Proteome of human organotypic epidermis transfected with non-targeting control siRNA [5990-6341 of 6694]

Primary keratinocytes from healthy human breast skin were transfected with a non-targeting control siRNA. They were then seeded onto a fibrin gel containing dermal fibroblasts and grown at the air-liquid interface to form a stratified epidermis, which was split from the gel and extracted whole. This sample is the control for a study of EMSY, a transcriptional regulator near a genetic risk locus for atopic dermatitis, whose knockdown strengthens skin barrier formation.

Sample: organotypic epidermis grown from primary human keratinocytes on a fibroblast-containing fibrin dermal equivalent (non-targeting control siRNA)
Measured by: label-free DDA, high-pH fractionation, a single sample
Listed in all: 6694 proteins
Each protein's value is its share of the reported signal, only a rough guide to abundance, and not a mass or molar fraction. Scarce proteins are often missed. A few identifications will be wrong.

TCF3 (Transcription factor E2-alpha) [P15923]: 1.1 ppm; CDC42SE2 (CDC42 small effector protein 2) [Q9NRR3]: 1.1 ppm; EEIG1 (Early estrogen-induced gene 1 protein) [Q5T9C2]: 1.1 ppm; F10 (Coagulation factor X) [P00742]: 1.1 ppm; SPIN1 (Spindlin-1) [Q9Y657]: 1.1 ppm; MIF4GD (MIF4G domain-containing protein) [A9UHW6]: 1.1 ppm; SNX19 (Sorting nexin-19) [Q92543]: 1.1 ppm; RNF128 (E3 ubiquitin-protein ligase RNF128) [Q8TEB7]: 1.1 ppm; ARID5B (AT-rich interactive domain-containing protein 5B) [Q14865]: 1.1 ppm; NFIX (Nuclear factor 1 X-type) [Q14938]: 1.1 ppm.
BLNK (B-cell linker protein) [Q8WV28]: 1.1 ppm; ADAMTSL4 (ADAMTS-like protein 4) [Q6UY14]: 1.1 ppm; METRNL (Meteorin-like protein) [Q641Q3]: 1.1 ppm; CHST14 (Carbohydrate sulfotransferase 14) [Q8NCH0]: 1.1 ppm; CDC42EP3 (Cdc42 effector protein 3) [Q9UKI2]: 1.1 ppm; ATAT1 (Alpha-tubulin N-acetyltransferase 1) [Q5SQI0]: 1.1 ppm; ITPKB (Inositol-trisphosphate 3-kinase B) [P27987]: 1.1 ppm; TBCEL (Tubulin-specific chaperone cofactor E-like protein) [Q5QJ74]: 1.1 ppm; ITGA1 (Integrin alpha-1) [P56199]: 1.1 ppm; PIGV (GPI alpha-1,6-mannosyltransferase 2) [Q9NUD9]: 1.1 ppm.
MAP4K3 (Mitogen-activated protein kinase kinase kinase kinase 3) [Q8IVH8]: 1.1 ppm; NUDT14 (Uridine diphosphate glucose pyrophosphatase NUDT14) [O95848]: 1.1 ppm; ARHGEF40 (Rho guanine nucleotide exchange factor 40) [Q8TER5]: 1.1 ppm; TMEM175 (Endosomal/lysosomal proton channel TMEM175) [Q9BSA9]: 1.1 ppm; CIAO2A (Cytosolic iron-sulfur assembly component 2A) [Q9H5X1]: 1.1 ppm; IRX4 (Iroquois-class homeodomain protein IRX-4) [P78413]: 1.1 ppm; CACNA2D1 (Voltage-dependent calcium channel subunit alpha-2/delta-1) [P54289]: 1.1 ppm; MLH1 (DNA mismatch repair protein Mlh1) [P40692]: 1.1 ppm; SLC35E2B/SLC35E2A (Solute carrier family 35 member E2B) [P0CK96]: 1.1 ppm; ENTPD5 (Nucleoside diphosphate phosphatase ENTPD5) [O75356]: 1.1 ppm.
GTF2IRD1 (General transcription factor II-I repeat domain-containing protein 1) [Q9UHL9]: 1.1 ppm; FABP3 (Fatty acid-binding protein, heart) [P05413]: 1.1 ppm; PLEKHG2 (Pleckstrin homology domain-containing family G member 2) [Q9H7P9]: 1.1 ppm; R3HCC1L (Coiled-coil domain-containing protein R3HCC1L) [Q7Z5L2]: 1.1 ppm; IL1RAP (Interleukin-1 receptor accessory protein) [Q9NPH3]: 1.1 ppm; CTDSP1 (Carboxy-terminal domain RNA polymerase II polypeptide A small phosphatase 1) [Q9GZU7]: 1.1 ppm; UNC5B (Netrin receptor UNC5B) [Q8IZJ1]: 1.1 ppm; BCL3 (B-cell lymphoma 3 protein) [P20749]: 1.1 ppm; MRPL51 (Large ribosomal subunit protein mL51) [Q4U2R6]: 1.1 ppm; STARD4 (StAR-related lipid transfer protein 4) [Q96DR4]: 1.1 ppm.
BCAR3 (Breast cancer anti-estrogen resistance protein 3) [O75815]: 1.1 ppm; PEAK1 (Inactive tyrosine-protein kinase PEAK1) [Q9H792]: 1 ppm; TUBGCP5 (Gamma-tubulin complex component 5) [Q96RT8]: 1 ppm; LOC101883242 [E7F3A1]: 1 ppm; TBC1D8B (TBC1 domain family member 8B) [Q0IIM8]: 1 ppm; PSEN1 (Presenilin-1) [P49768]: 1 ppm; SCAF11 (Protein SCAF11) [Q99590]: 1 ppm; FAM234B (Protein FAM234B) [A2RU67]: 1 ppm; PHYH (Phytanoyl-CoA dioxygenase, peroxisomal) [O14832]: 1 ppm; TOE1 (Target of EGR1 protein 1) [Q96GM8]: 1 ppm.
SCARB1 (Scavenger receptor class B member 1) [Q8WTV0]: 1 ppm; TWNK (Twinkle mtDNA helicase) [Q96RR1]: 1 ppm; SAV1 (Protein salvador homolog 1) [Q9H4B6]: 1 ppm; GDPD1 (Lysophospholipase D GDPD1) [Q8N9F7]: 1 ppm; AEBP2 (Zinc finger protein AEBP2) [Q6ZN18]: 1 ppm; CYSRT1 (Cysteine-rich tail protein 1) [A8MQ03]: 1 ppm; ZBED1 (E3 SUMO-protein ligase ZBED1) [O96006]: 1 ppm; ADGRE5 (Adhesion G protein-coupled receptor E5) [P48960]: 1 ppm; NRF1 (Nuclear respiratory factor 1) [Q16656]: 1 ppm; NAA40 (N-alpha-acetyltransferase 40) [Q86UY6]: 1 ppm.
ZNF143 (Zinc finger protein 143) [E7EN86]: 1 ppm; SLC38A10 (Solute carrier family 38 member 10) [Q9HBR0]: 1 ppm; HAUS6 (HAUS augmin-like complex subunit 6) [Q7Z4H7]: 1 ppm; CHAMP1 (Chromosome alignment-maintaining phosphoprotein 1) [Q96JM3]: 1 ppm; NMNAT3 (Nicotinamide/nicotinic acid mononucleotide adenylyltransferase 3) [Q96T66]: 1 ppm; MPV17L2 (Mpv17-like protein 2) [Q567V2]: 1 ppm; WDR70 (WD repeat-containing protein 70) [Q9NW82]: 1 ppm; PHYKPL (5-phosphohydroxy-L-lysine phospho-lyase) [Q8IUZ5]: 1 ppm; Dtnbp1 (Dysbindin) [Q91WZ8]: 1 ppm; PLXNB3 (Plexin-B3) [Q9ULL4]: 1 ppm.
POLR3D (DNA-directed RNA polymerase III subunit RPC4) [P05423]: 1 ppm; PTAR1 (Protein prenyltransferase alpha subunit repeat-containing protein 1) [Q7Z6K3]: 1 ppm; FRRS1 (Ferric-chelate reductase 1) [Q6ZNA5]: 1 ppm; THYN1 (Thymocyte nuclear protein 1) [Q9P016]: 1 ppm; GNL3L (Guanine nucleotide-binding protein-like 3-like protein) [Q9NVN8]: 1 ppm; UVSSA (UV-stimulated scaffold protein A) [Q2YD98]: 1 ppm; HS3ST1 (Heparan sulfate glucosamine 3-O-sulfotransferase 1) [O14792]: 1 ppm; MTMR2 (Phosphatidylinositol-3,5-bisphosphate 3-phosphatase MTMR2) [Q13614]: 1 ppm; LOXL2 (Lysyl oxidase homolog 2) [Q9Y4K0]: 1 ppm; TAF7 (Transcription initiation factor TFIID subunit 7) [Q15545]: 1 ppm.
CCNL2 (Cyclin-L2) [Q96S94]: 1 ppm; EED (Polycomb protein EED) [O75530]: 1 ppm; GIGYF1 (GRB10-interacting GYF protein 1) [O75420]: 1 ppm; PMM1 (Phosphomannomutase 1) [Q92871]: 0.99 ppm; TBC1D7 (TBC1 domain family member 7) [Q9P0N9]: 0.99 ppm; ADGRL3 (Adhesion G protein-coupled receptor L3) [Q9HAR2]: 0.99 ppm; PAPPA (Pappalysin-1) [Q13219]: 0.99 ppm; BRD1 (Bromodomain-containing protein 1) [O95696]: 0.99 ppm; CYP4F2 (Cytochrome P450 4F2) [P78329]: 0.99 ppm; ESRRA (Steroid hormone receptor ERR1) [P11474]: 0.99 ppm.
CLSTN1 (Calsyntenin-1) [O94985]: 0.99 ppm; MCRS1 (Microspherule protein 1) [Q96EZ8]: 0.99 ppm; BACH1 (Transcription regulator protein BACH1) [O14867]: 0.99 ppm; LMBR1L (Protein LMBR1L) [Q6UX01]: 0.99 ppm; DTD2 (D-aminoacyl-tRNA deacylase 2) [Q96FN9]: 0.98 ppm; DHX35 (Probable ATP-dependent RNA helicase DHX35) [Q9H5Z1]: 0.98 ppm; BTN3A3 (Butyrophilin subfamily 3 member A3) [O00478]: 0.98 ppm; TDG (G/T mismatch-specific thymine DNA glycosylase) [Q13569]: 0.98 ppm; BCL9L (B-cell CLL/lymphoma 9-like protein) [Q86UU0]: 0.98 ppm; TDP1 (Tyrosyl-DNA phosphodiesterase 1) [Q9NUW8]: 0.97 ppm.
TTL (Tubulin--tyrosine ligase) [Q8NG68]: 0.97 ppm; SLC30A9 (Proton-coupled zinc antiporter SLC30A9, mitochondrial) [Q6PML9]: 0.97 ppm; SNX15 (Sorting nexin-15) [Q9NRS6]: 0.97 ppm; ADAMTS15 (A disintegrin and metalloproteinase with thrombospondin motifs 15) [Q8TE58]: 0.97 ppm; COA7 (Cytochrome c oxidase assembly factor 7) [Q96BR5]: 0.97 ppm; METTL16 (RNA N(6)-adenosine-methyltransferase METTL16) [Q86W50]: 0.97 ppm; ERCC6 (DNA excision repair protein ERCC-6) [Q03468]: 0.97 ppm; ZNRF2 (E3 ubiquitin-protein ligase ZNRF2) [Q8NHG8]: 0.96 ppm; PAK1IP1 (p21-activated protein kinase-interacting protein 1) [Q9NWT1]: 0.96 ppm; ALKBH4 (Alpha-ketoglutarate-dependent dioxygenase alkB homolog 4) [Q9NXW9]: 0.96 ppm.
PLA2G2F (Group IIF secretory phospholipase A2) [Q9BZM2]: 0.96 ppm; NKRF (NF-kappa-B-repressing factor) [O15226]: 0.96 ppm; CTDSPL (CTD small phosphatase-like protein) [O15194]: 0.96 ppm; SACS (Sacsin) [Q9NZJ4]: 0.96 ppm; ARL6 (ADP-ribosylation factor-like protein 6) [Q9H0F7]: 0.95 ppm; CCDC9 (Coiled-coil domain-containing protein 9) [Q9Y3X0]: 0.95 ppm; USP33 (Ubiquitin carboxyl-terminal hydrolase 33) [Q8TEY7]: 0.95 ppm; MAOB (Amine oxidase [flavin-containing] B) [P27338]: 0.95 ppm; LIPT2 (Octanoyl-[acyl-carrier-protein]:protein N-octanoyltransferase LIPT2, mitochondrial) [A6NK58]: 0.95 ppm; ZNF787 (Zinc finger protein 787) [Q6DD87]: 0.95 ppm.
CLCN7 (H(+)/Cl(-) exchange transporter 7) [P51798]: 0.94 ppm; SYNE1 (Nesprin-1) [Q8NF91]: 0.94 ppm; CCNC (Cyclin-C) [P24863]: 0.94 ppm; CD46 (Membrane cofactor protein) [P15529]: 0.94 ppm; LNX2 (Ligand of Numb protein X 2) [Q8N448]: 0.94 ppm; PLEKHG5 (Pleckstrin homology domain-containing family G member 5) [O94827]: 0.94 ppm; AKAP12 (A-kinase anchor protein 12) [Q02952]: 0.94 ppm; ADCK5 (Uncharacterized aarF domain-containing protein kinase 5) [Q3MIX3]: 0.94 ppm; TAF1/TAF1L (Transcription initiation factor TFIID subunit 1) [P21675]: 0.94 ppm; TYW5 (tRNA wybutosine-synthesizing protein 5) [A2RUC4]: 0.94 ppm.
TANK (TRAF family member-associated NF-kappa-B activator) [Q92844]: 0.94 ppm; ZNF561 (Zinc finger protein 561) [Q8N587]: 0.94 ppm; MIGA2 (Mitoguardin 2) [Q7L4E1]: 0.94 ppm; HAS3 (Hyaluronan synthase 3) [O00219]: 0.93 ppm; VLDLR (Very low-density lipoprotein receptor) [P98155]: 0.93 ppm; ADCY9 (Adenylate cyclase type 9) [O60503]: 0.93 ppm; ABT1 (Activator of basal transcription 1) [Q9ULW3]: 0.93 ppm; NAT14 (Probable N-acetyltransferase 14) [Q8WUY8]: 0.92 ppm; CINP (Cyclin-dependent kinase 2-interacting protein) [Q9BW66]: 0.92 ppm; GRAMD1A (Protein Aster-A) [Q96CP6]: 0.92 ppm.
RABEP1 (Rab GTPase-binding effector protein 1) [Q15276]: 0.92 ppm; FITM2 (Acyl-coenzyme A diphosphatase FITM2) [Q8N6M3]: 0.92 ppm; SYF2 (Pre-mRNA-splicing factor SYF2) [O95926]: 0.92 ppm; CCDC85C (Coiled-coil domain-containing protein 85C) [A6NKD9]: 0.92 ppm; TRPV3 (Transient receptor potential cation channel subfamily V member 3) [Q8NET8]: 0.92 ppm; ERN1 (Serine/threonine-protein kinase/endoribonuclease IRE1) [O75460]: 0.91 ppm; MMP3 (Stromelysin-1) [P28863]: 0.91 ppm; THSD4 (Thrombospondin type-1 domain-containing protein 4) [Q6ZMP0]: 0.91 ppm; TTI2 (TELO2-interacting protein 2) [Q6NXR4]: 0.91 ppm; TMEM101 (Transmembrane protein 101) [Q96IK0]: 0.91 ppm.
INSR (Insulin receptor) [P06213]: 0.91 ppm; KDM1B (Lysine-specific histone demethylase 2) [Q8NB78]: 0.91 ppm; BOD1 (Biorientation of chromosomes in cell division protein 1) [Q96IK1]: 0.91 ppm; STARD7 (StAR-related lipid transfer protein 7, mitochondrial) [Q9NQZ5]: 0.91 ppm; MAP4K2 (Mitogen-activated protein kinase kinase kinase kinase 2) [Q12851]: 0.91 ppm; IFT70A/IFT70B (Intraflagellar transport protein 70A) [Q86WT1]: 0.9 ppm; PTP4A2 (Protein tyrosine phosphatase type IVA 2) [Q12974]: 0.9 ppm; CLYBL (Citramalyl-CoA lyase, mitochondrial) [Q8N0X4]: 0.9 ppm; HLCS (Biotin--protein ligase) [P50747]: 0.9 ppm; XAF1 (XIAP-associated factor 1) [Q6GPH4]: 0.9 ppm.
RFT1 (Man(5)GlcNAc(2)-PP-dolichol translocation protein RFT1) [Q96AA3]: 0.9 ppm; MDC1 (Mediator of DNA damage checkpoint protein 1) [Q14676]: 0.9 ppm; HPDL (4-hydroxyphenylpyruvate dioxygenase-like protein) [Q96IR7]: 0.89 ppm; FASTKD1 (FAST kinase domain-containing protein 1, mitochondrial) [Q53R41]: 0.89 ppm; ABHD4 ((Lyso)-N-acylphosphatidylethanolamine lipase) [Q8TB40]: 0.88 ppm; CYTH1 (Cytohesin-1) [Q15438]: 0.88 ppm; CIB1 (Calcium and integrin-binding protein 1) [Q99828]: 0.88 ppm; POLG (DNA polymerase subunit gamma-1) [P54098]: 0.88 ppm; si:dkey-82j4.2 [E9QF30]: 0.88 ppm; SBNO2 (Protein strawberry notch homolog 2) [Q9Y2G9]: 0.88 ppm.
TPCN1 (Two pore channel protein 1) [Q9ULQ1]: 0.88 ppm; INTS12 (Integrator complex subunit 12) [Q8WNV2]: 0.88 ppm; ZC3H12A (Endoribonuclease ZC3H12A) [Q5D1E8]: 0.88 ppm; TNIP1 (TNFAIP3-interacting protein 1) [Q15025]: 0.87 ppm; LACC1 (Purine nucleoside phosphorylase LACC1) [Q8IV20]: 0.87 ppm; SLC12A7 (Solute carrier family 12 member 7) [Q9Y666]: 0.87 ppm; PLEKHO2 (Pleckstrin homology domain-containing family O member 2) [Q8TD55]: 0.87 ppm; TAF6 (Transcription initiation factor TFIID subunit 6) [P49848]: 0.87 ppm; CEP350 (Centrosome-associated protein 350) [Q5VT06]: 0.86 ppm; DCAF5 (DDB1- and CUL4-associated factor 5) [Q96JK2]: 0.86 ppm.
NKAP (NF-kappa-B-activating protein) [Q8N5F7]: 0.86 ppm; ADAT3 (Probable inactive tRNA-specific adenosine deaminase-like protein 3) [Q96EY9]: 0.86 ppm; PPIL1 (Peptidyl-prolyl cis-trans isomerase-like 1) [Q9Y3C6]: 0.86 ppm; COL16A1 (Collagen alpha-1(XVI) chain) [Q07092]: 0.86 ppm; TMPRSS11F (Transmembrane protease serine 11F) [Q6ZWK6]: 0.85 ppm; CTCF (Transcriptional repressor CTCF) [P49711]: 0.85 ppm; RDH16 (Retinol dehydrogenase 16) [O75452]: 0.85 ppm; ZDHHC20 (Palmitoyltransferase ZDHHC20) [Q5W0Z9]: 0.85 ppm; POLR1G (DNA-directed RNA polymerase I subunit RPA34) [O15446]: 0.85 ppm; DSG4 (Desmoglein-4) [Q86SJ6]: 0.84 ppm.
CERS5 (Ceramide synthase 5) [Q8N5B7]: 0.84 ppm; PMS2 (Mismatch repair endonuclease PMS2) [P54278]: 0.84 ppm; MMTAG2 (Multiple myeloma tumor-associated protein 2) [Q9BU76]: 0.84 ppm; CIZ1 (Cip1-interacting zinc finger protein) [Q9ULV3]: 0.84 ppm; DUS1L (tRNA-dihydrouridine(16/17) synthase [NAD(P)(+)]-like) [Q6P1R4]: 0.84 ppm; ADCY6 (Adenylate cyclase type 6) [O43306]: 0.83 ppm; CHAC2 (Glutathione-specific gamma-glutamylcyclotransferase 2) [Q8WUX2]: 0.83 ppm; PYROXD1 (Pyridine nucleotide-disulfide oxidoreductase domain-containing protein 1) [Q8WU10]: 0.83 ppm; ERAL1 (GTPase Era, mitochondrial) [O75616]: 0.83 ppm; TNRC18 (Trinucleotide repeat-containing gene 18 protein) [O15417]: 0.83 ppm.
USP53 (Ubiquitin carboxyl-terminal hydrolase 53) [Q70EK8]: 0.82 ppm; SNCA (Alpha-synuclein) [P37840]: 0.82 ppm; MTRF1 (Peptide chain release factor 1, mitochondrial) [O75570]: 0.82 ppm; BCL6 (B-cell lymphoma 6 protein) [P41182]: 0.82 ppm; STX11 (Syntaxin-11) [O75558]: 0.81 ppm; PRDM1 (PR domain zinc finger protein 1) [O75626]: 0.81 ppm; ZNF148 (Zinc finger protein 148) [Q9UQR1]: 0.81 ppm; GRTP1 (Growth hormone-regulated TBC protein 1) [Q5TC63]: 0.81 ppm; PROS1 (Vitamin K-dependent protein S) [P07225]: 0.81 ppm; ZBTB2 (Zinc finger and BTB domain-containing protein 2) [Q8N680]: 0.81 ppm.
PPP1R13B (Apoptosis-stimulating of p53 protein 1) [Q96KQ4]: 0.81 ppm; ACAP3 (Arf-GAP with coiled-coil, ANK repeat and PH domain-containing protein 3) [Q96P50]: 0.81 ppm; NSUN6 (tRNA (cytosine(72)-C(5))-methyltransferase NSUN6) [Q8TEA1]: 0.81 ppm; EYA3 (Protein phosphatase EYA3) [Q99504]: 0.81 ppm; FAM185A (Protein FAM185A) [Q8N0U4]: 0.81 ppm; PRIM2 (DNA primase large subunit) [P49643]: 0.81 ppm; ZNF91 (Zinc finger protein 91) [Q05481]: 0.8 ppm; UNK (RING finger protein unkempt homolog) [Q9C0B0]: 0.8 ppm; PHF2 (Lysine-specific demethylase PHF2) [O75151]: 0.8 ppm; DOCK8 (Dedicator of cytokinesis protein 8) [Q8NF50]: 0.79 ppm.
AMOTL1 (Angiomotin-like protein 1) [Q8IY63]: 0.79 ppm; PLEKHG1 (Pleckstrin homology domain-containing family G member 1) [Q9ULL1]: 0.79 ppm; ENC1 (Ectoderm-neural cortex protein 1) [O14682]: 0.79 ppm; MED13 (Mediator of RNA polymerase II transcription subunit 13) [Q9UHV7]: 0.79 ppm; LY75 (Lymphocyte antigen 75) [O60449]: 0.79 ppm; Fstl1 (Follistatin-related protein 1) [Q62632]: 0.79 ppm; RNF113A (E3 ubiquitin-protein ligase RNF113A) [O15541]: 0.79 ppm; AVEN (Cell death regulator Aven) [Q9NQS1]: 0.79 ppm; ZNF384 (Zinc finger protein 384) [Q8TF68]: 0.79 ppm; ORC2 (Origin recognition complex subunit 2) [Q13416]: 0.78 ppm.
TMED8 (Protein TMED8) [Q6PL24]: 0.78 ppm; POLR3F (DNA-directed RNA polymerase III subunit RPC6) [Q9H1D9]: 0.78 ppm; SLC25A35 (Solute carrier family 25 member 35) [Q3KQZ1]: 0.78 ppm; ATP11C (Phospholipid-transporting ATPase IG) [Q8NB49]: 0.78 ppm; SIRT5 (NAD-dependent protein deacylase sirtuin-5, mitochondrial) [Q9NXA8]: 0.77 ppm; RGS12 (Regulator of G-protein signaling 12) [O14924]: 0.77 ppm; RBL2 (Retinoblastoma-like protein 2) [Q08999]: 0.77 ppm; CCN1 (CCN family member 1) [A5A6L1]: 0.77 ppm; ZMYM4 (Zinc finger MYM-type protein 4) [Q5VZL5]: 0.76 ppm; APC (Adenomatous polyposis coli protein) [P25054]: 0.76 ppm.
PPHLN1 (Periphilin-1) [Q8NEY8]: 0.76 ppm; STOML1 (Stomatin-like protein 1) [Q9UBI4]: 0.76 ppm; ATXN2 (Ataxin-2) [Q99700]: 0.76 ppm; DCAF10 (DDB1- and CUL4-associated factor 10) [Q5QP82]: 0.76 ppm; PPP1R18 (Phostensin) [Q6NYC8]: 0.76 ppm; PHLDA1 (Pleckstrin homology-like domain family A member 1) [Q8WV24]: 0.76 ppm; TMEM167A (Protein kish-A) [Q8TBQ9]: 0.76 ppm; WWOX (WW domain-containing oxidoreductase) [Q9NZC7]: 0.75 ppm; DPYD (Dihydropyrimidine dehydrogenase [NADP(+)]) [Q12882]: 0.75 ppm; SGK3 (Serine/threonine-protein kinase Sgk3) [Q96BR1]: 0.75 ppm.
DPH7 (Diphthine methyltransferase) [Q9BTV6]: 0.75 ppm; ADIPOR1 (Adiponectin receptor protein 1) [Q96A54]: 0.75 ppm; MKNK2 (MAP kinase-interacting serine/threonine-protein kinase 2) [Q9HBH9]: 0.75 ppm; ERV3-1 (Endogenous retrovirus group 3 member 1 Env polyprotein) [Q14264]: 0.75 ppm; PPAT (Amidophosphoribosyltransferase) [Q06203]: 0.75 ppm; PHC2 (Polyhomeotic-like protein 2) [Q8IXK0]: 0.74 ppm; KMT2D (Histone-lysine N-methyltransferase 2D) [O14686]: 0.74 ppm; FMN1 (Formin-1) [Q68DA7]: 0.74 ppm; IQSEC1 (IQ motif and SEC7 domain-containing protein 1) [Q6DN90]: 0.74 ppm; NFX1 (Transcriptional repressor NF-X1) [Q12986]: 0.74 ppm.
KLK14 (Kallikrein-14) [Q9P0G3]: 0.74 ppm; RBFA (Putative ribosome-binding factor A, mitochondrial) [Q8N0V3]: 0.74 ppm; DDX49 (Probable ATP-dependent RNA helicase DDX49) [Q9Y6V7]: 0.74 ppm; CXXC1 (CXXC-type zinc finger protein 1) [Q9P0U4]: 0.73 ppm; GATAD1 (GATA zinc finger domain-containing protein 1) [Q8WUU5]: 0.73 ppm; SCAI (Protein SCAI) [Q8N9R8]: 0.73 ppm; HEMK2 (Methyltransferase HEMK2) [Q9Y5N5]: 0.73 ppm; NADK (NAD kinase) [O95544]: 0.73 ppm; NRAS (GTPase NRas) [P12825]: 0.73 ppm; ACBD6 (Acyl-CoA-binding domain-containing protein 6) [Q9BR61]: 0.73 ppm.
GPN3 (GPN-loop GTPase 3) [Q9UHW5]: 0.73 ppm; DGCR8 (Microprocessor complex subunit DGCR8) [Q8WYQ5]: 0.73 ppm; MPC1 (Mitochondrial pyruvate carrier 1) [Q9Y5U8]: 0.73 ppm; STK16 (Serine/threonine-protein kinase 16) [O75716]: 0.73 ppm; TLE4 (Transducin-like enhancer protein 4) [Q04727]: 0.73 ppm; SMC6 (Structural maintenance of chromosomes protein 6) [Q96SB8]: 0.73 ppm; SIK2 (Serine/threonine-protein kinase SIK2) [Q9H0K1]: 0.73 ppm; TATDN3 (Deoxyribonuclease TATDN3) [Q17R31]: 0.72 ppm; H7C417 (CRAL-TRIO domain-containing protein): 0.72 ppm; TANGO6 (Transport and Golgi organization protein 6 homolog) [Q9C0B7]: 0.72 ppm.
SUCO (SUN domain-containing ossification factor) [Q9UBS9]: 0.72 ppm; KPLCE (Protein KPLCE) [Q5T750]: 0.72 ppm; KANSL3 (KAT8 regulatory NSL complex subunit 3) [Q9P2N6]: 0.72 ppm; SLC25A44 (Solute carrier family 25 member 44) [Q96H78]: 0.72 ppm; MMP15 (Matrix metalloproteinase-15) [P51511]: 0.72 ppm; REEP4 (Receptor expression-enhancing protein 4) [Q9H6H4]: 0.72 ppm; SMDT1 (Essential MCU regulator, mitochondrial) [Q9H4I9]: 0.72 ppm; AP4M1 (AP-4 complex subunit mu-1) [O00189]: 0.72 ppm; ZSCAN31 (Zinc finger and SCAN domain-containing protein 31) [Q96LW9]: 0.71 ppm; CHEK2 (Serine/threonine-protein kinase Chk2) [O96017]: 0.71 ppm.
MLKL (Mixed lineage kinase domain-like protein) [Q8NB16]: 0.71 ppm; EXPH5 (Exophilin-5) [Q8NEV8]: 0.71 ppm; ALDH1L2 (Mitochondrial 10-formyltetrahydrofolate dehydrogenase) [Q3SY69]: 0.71 ppm; SRGAP1 (SLIT-ROBO Rho GTPase-activating protein 1) [Q7Z6B7]: 0.71 ppm; OARD1 (ADP-ribose glycohydrolase OARD1) [Q9Y530]: 0.71 ppm; AIDA (Axin interactor, dorsalization-associated protein) [Q96BJ3]: 0.7 ppm; ARSF (Arylsulfatase F) [P54793]: 0.7 ppm; BAG2 (BAG family molecular chaperone regulator 2) [O95816]: 0.7 ppm; SUFU (Suppressor of fused homolog) [Q9UMX1]: 0.69 ppm; GTPBP10 (GTP-binding protein 10) [A4D1E9]: 0.69 ppm.
MLLT1 (Protein ENL) [Q03111]: 0.69 ppm; DMAP1 (DNA methyltransferase 1-associated protein 1) [Q9NPF5]: 0.69 ppm; B3GALT6 (Beta-1,3-galactosyltransferase 6) [Q96L58]: 0.69 ppm; ALAS1 (5-aminolevulinate synthase, non-specific, mitochondrial) [P13196]: 0.69 ppm; BAG4 (BAG family molecular chaperone regulator 4) [O95429]: 0.69 ppm; MAP3K8 (Mitogen-activated protein kinase kinase kinase 8) [P41279]: 0.69 ppm; NELL2 (Protein kinase C-binding protein NELL2) [Q99435]: 0.69 ppm; ENGASE (Cytosolic endo-beta-N-acetylglucosaminidase) [Q8NFI3]: 0.68 ppm; ROGDI (Protein rogdi homolog) [Q9GZN7]: 0.68 ppm; HYI (Putative hydroxypyruvate isomerase) [Q5T013]: 0.68 ppm.
SLTM (SAFB-like transcription modulator) [Q9NWH9]: 0.68 ppm; OGFOD3 (2-oxoglutarate and iron-dependent oxygenase domain-containing protein 3) [Q6PK18]: 0.68 ppm; RFC2 (Replication factor C subunit 2) [P35250]: 0.68 ppm; OSCP1 (Protein OSCP1) [Q8WVF1]: 0.68 ppm; PPP1R12C (Protein phosphatase 1 regulatory subunit 12C) [Q9BZL4]: 0.68 ppm; RPP25L (Ribonuclease P protein subunit p25-like protein) [Q8N5L8]: 0.68 ppm; RHOF (Rho-related GTP-binding protein RhoF) [Q9HBH0]: 0.68 ppm; RNASEH2A (Ribonuclease H2 subunit A) [O75792]: 0.68 ppm; SESTD1 (SEC14 domain and spectrin repeat-containing protein 1) [Q86VW0]: 0.67 ppm; CTU2 (Cytoplasmic tRNA 2-thiolation protein 2) [Q2VPK5]: 0.67 ppm.
CTH (Cystathionine gamma-lyase) [P32929]: 0.67 ppm; PGAP4 (GPI-N-acetylgalactosamine transferase PGAP4) [Q9BRR3]: 0.67 ppm; NSA2 (Ribosome biogenesis protein NSA2 homolog) [O95478]: 0.67 ppm; ATXN1 (Ataxin-1) [P54253]: 0.67 ppm; PCNP (PEST proteolytic signal-containing nuclear protein) [Q8WW12]: 0.67 ppm; PDE8A (High affinity cAMP-specific and IBMX-insensitive 3',5'-cyclic phosphodiesterase 8A) [O60658]: 0.67 ppm; TMEM19 (Transmembrane protein 19) [Q96HH6]: 0.67 ppm; EPB41L2 (Band 4.1-like protein 2) [O43491]: 0.66 ppm; CHD1L (Chromodomain-helicase-DNA-binding protein 1-like) [Q86WJ1]: 0.66 ppm; DGKE (Diacylglycerol kinase epsilon) [P52429]: 0.66 ppm.
ASNSD1 (Asparagine synthetase domain-containing protein 1) [Q9NWL6]: 0.66 ppm; TADA2B (Transcriptional adapter 2-beta) [Q86TJ2]: 0.66 ppm; DHX37 (Probable ATP-dependent RNA helicase DHX37) [Q8IY37]: 0.65 ppm; DSTYK (Dual serine/threonine and tyrosine protein kinase) [Q6XUX3]: 0.65 ppm; POLR2D (DNA-directed RNA polymerase II subunit RPB4) [O15514]: 0.65 ppm; SMUG1 (Single-strand selective monofunctional uracil DNA glycosylase) [Q53HV7]: 0.65 ppm; TPPP (Tubulin polymerization-promoting protein) [O94811]: 0.65 ppm; TRIM41 (E3 ubiquitin-protein ligase TRIM41) [Q8WV44]: 0.65 ppm; HLA-C (HLA class I histocompatibility antigen, C alpha chain) [P10321]: 0.65 ppm; ARMC6 (Armadillo repeat-containing protein 6) [Q6NXE6]: 0.65 ppm.
MUC20 (Mucin-20) [Q8N307]: 0.64 ppm; GEMIN6 (Gem-associated protein 6) [Q8WXD5]: 0.64 ppm; ZNF800 (Zinc finger protein 800) [Q2TB10]: 0.64 ppm; APPBP2 (Amyloid protein-binding protein 2) [Q92624]: 0.64 ppm; COL4A5 (Collagen alpha-5(IV) chain) [P29400]: 0.63 ppm; COQ8A (Atypical kinase COQ8A, mitochondrial) [Q8NI60]: 0.63 ppm; MBOAT1 (Membrane-bound glycerophospholipid O-acyltransferase 1) [Q6ZNC8]: 0.63 ppm; CPQ (Carboxypeptidase Q) [Q9Y646]: 0.63 ppm; ABCC4 (ATP-binding cassette sub-family C member 4) [O15439]: 0.63 ppm; PPP1R9B (Neurabin-2) [Q96SB3]: 0.63 ppm.
UBL4A (Ubiquitin-like protein 4A) [P11441]: 0.63 ppm; DIPK1A (Divergent protein kinase domain 1A) [Q5T7M9]: 0.63 ppm.